**Cricetulus griseus Proteasome subunit beta type-1 (I79_012433) [G3HNT9]**

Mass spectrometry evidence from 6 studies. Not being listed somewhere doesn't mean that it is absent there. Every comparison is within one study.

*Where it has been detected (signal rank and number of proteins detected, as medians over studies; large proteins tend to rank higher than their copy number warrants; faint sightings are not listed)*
- CHO-K1 cells  no. 530 of 4400 (3 studies, 270 to 940)
- CHO cells  no. 330 of 1100 (1 study)
- CHO-K1GS cells  no. 1300 of 4700 (1 study)

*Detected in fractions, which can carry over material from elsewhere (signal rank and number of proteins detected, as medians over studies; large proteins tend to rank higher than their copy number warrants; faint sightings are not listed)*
- CHO cells, culture medium  no. 150 of 1400 (1 study)
- CHO cells, subcellular fractions pooled  no. 560 of 4600 (1 study)